Equus caballus NPTN (Neuroplastin) [A0A3Q2KVZ1]

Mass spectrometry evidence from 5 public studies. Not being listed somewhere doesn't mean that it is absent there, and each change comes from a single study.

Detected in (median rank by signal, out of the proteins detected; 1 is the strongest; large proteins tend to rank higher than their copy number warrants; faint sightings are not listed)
superficial digital flexor tendon  no. 700 of 4600 (1 study)
deep digital flexor tendon  no. 840 of 3900 (1 study)
common digital extensor tendon  no. 960 of 3800 (1 study)
myofibroblasts  no. 1200 of 3200 (1 study)
endometrium  no. 1000 of 2000 (1 study)
articular cartilage  no. 1500 of 3000 (1 study)
left atrium  no. 2500 of 4500 (1 study)
left ventricle  no. 2500 of 4500 (1 study)
right atrium  no. 2700 of 4800 (1 study)
right ventricle  no. 2700 of 4600 (1 study)